Staphylococcus aureus SAUSA300_1853 – Transcriptional regulator [A0A0H2XGJ5]

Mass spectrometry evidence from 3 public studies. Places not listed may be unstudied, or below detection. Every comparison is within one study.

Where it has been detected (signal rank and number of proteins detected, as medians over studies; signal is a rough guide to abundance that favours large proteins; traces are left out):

  cultured cells: rank 800 of 1900 (3 studies, 620 to 1200)

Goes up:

  6 h vs 3 h of growth [secreted proteins from Staphylococcus aureus USA300 LAC cultures grown in TSB]: 1.6× (n=4)
  growth in milk vs growth on bovine serum [Staphylococcus aureus JE2 (MRSA) cultures grown on agar]: quantified only in Milk (n=5)

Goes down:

  16 h vs 3 h of growth [cells of Staphylococcus aureus USA300 LAC grown in TSB]: 1.6× (n=4)
  growth on bovine serum vs growth on BHI [Staphylococcus aureus JE2 (MRSA) cultures grown on agar]: quantified only in BHI (n=5)
  growth in milk vs growth on BHI [Staphylococcus aureus JE2 (MRSA) cultures grown on agar]: 8.4× (n=5)